XELAEV_18010675mg (60S ribosomal protein L6), Xenopus laevis

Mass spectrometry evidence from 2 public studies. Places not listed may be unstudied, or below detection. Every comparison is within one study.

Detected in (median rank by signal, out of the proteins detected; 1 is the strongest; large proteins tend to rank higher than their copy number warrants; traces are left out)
  oocytes: #240 of 5100 (1 study)
  D11 blastomere: #180 of 430 (1 study)

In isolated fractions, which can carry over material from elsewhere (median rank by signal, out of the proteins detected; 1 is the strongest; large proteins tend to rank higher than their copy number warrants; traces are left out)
  D11 blastomere, aspirated subcellular portion: #110 of 1200 (1 study)